CAMK2G, Calcium/calmodulin dependent protein kinase II gamma in Canis lupus

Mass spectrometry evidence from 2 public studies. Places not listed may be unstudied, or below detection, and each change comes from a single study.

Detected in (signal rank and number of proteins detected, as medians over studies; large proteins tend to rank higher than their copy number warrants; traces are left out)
* endothelial colony-forming cells  rank 3500 of 7200 (1 study)

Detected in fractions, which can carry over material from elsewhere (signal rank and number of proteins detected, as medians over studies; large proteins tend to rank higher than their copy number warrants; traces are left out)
* distal colon, mucus  rank 700 of 3600 (1 study)
* proximal colon, mucus  rank 840 of 3200 (1 study)
* cecum, mucus  rank 810 of 2700 (1 study)
* duodenum, mucus  rank 970 of 3300 (1 study)